HMBS Hydroxymethylbilane synthase in Sus scrofa [A0SNU8]

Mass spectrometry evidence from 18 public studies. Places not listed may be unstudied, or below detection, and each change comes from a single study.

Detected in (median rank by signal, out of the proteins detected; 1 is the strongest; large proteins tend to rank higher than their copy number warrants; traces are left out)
- IPEC-J2 cells (Sus scrofa with Salmonella enterica) | #820 of 2100 (1 study)
- IPEC-J2 cells | #900 of 2000 (1 study)
- liver | #1700 of 5600 (1 study)
- pancreatic ductal organoids | #2200 of 8300 (1 study)
- kidney | #1400 of 3300 (1 study)
- peripheral blood mononuclear cells | #1400 of 2800 (1 study)
- left ventricle | #1900 of 5000 (1 study)
- right atrium | #2000 of 5200 (1 study)
- left atrium | #2100 of 5200 (1 study)
- right ventricle | #2100 of 5000 (1 study)
- cerebral cortex | #2100 of 4600 (1 study)
- caudate nucleus | #2300 of 5100 (1 study)
- endometrium | #2300 of 5100 (1 study)
- lung | #2600 of 6100 (1 study)
- pancreas | #2700 of 6500 (2 studies, 2500 to 3000)
- heart left ventricle | #2100 of 3500 (1 study)
- lung lower lobe | #2100 of 3200 (1 study)
- stomach pylorus | #2100 of 3000 (1 study)
- lung | #2600 of 4600 (1 study)
- duodenum | #2300 of 3500 (1 study)
- cecum | #2400 of 3500 (1 study)
- pituitary gland | #3300 of 6400 (1 study)
- anterior pituitary cells | #3900 of 6400 (1 study)
- longissimus dorsi muscle | #3500 of 5100 (1 study)